Tripartite motif-containing 5 (Trim5) in Mus musculus [E9PV98]

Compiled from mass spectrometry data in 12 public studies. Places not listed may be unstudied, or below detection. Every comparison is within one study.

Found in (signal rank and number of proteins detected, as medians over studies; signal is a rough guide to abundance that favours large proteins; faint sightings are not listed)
naive CD8+ T cells | no. 1900 of 4300 (1 study)
bone marrow neutrophils | no. 2000 of 4200 (1 study)
B cells | no. 2500 of 6000 (1 study)
lung neutrophils | no. 2100 of 4200 (1 study)
marginal zone B cells | no. 2300 of 4900 (1 study)
splenic marginal zone B cells | no. 2300 of 4900 (1 study)
microglia | no. 3000 of 7000 (1 study)
activated B cells | no. 3300 of 7800 (2 studies, 2300 to 4200)
spleen B cells | no. 3100 of 5900 (2 studies, 3000 to 3200)
cytotoxic T cells | no. 3500 of 6700 (4 studies, 3100 to 3900)
cultured microglia | no. 3900 of 7000 (1 study)

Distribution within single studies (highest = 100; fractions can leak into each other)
microglia 100, cultured microglia 47, BV-2 cells 13

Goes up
24 h of epiblast-like cell induction vs untreated, in mouse embryonic stem cells (E14TG2a) differentiated towards epiblast-like cells: 2.5× (n=4)
48 h of epiblast-like cell induction vs untreated, in mouse embryonic stem cells (E14TG2a) differentiated towards epiblast-like cells: 2.9× (n=4)
72 h of epiblast-like cell induction vs untreated, in mouse embryonic stem cells (E14TG2a) differentiated towards epiblast-like cells: 2.3× (n=4)

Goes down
activated vs naive, in primary B cells from mouse lymph nodes: 1.8× (n=3)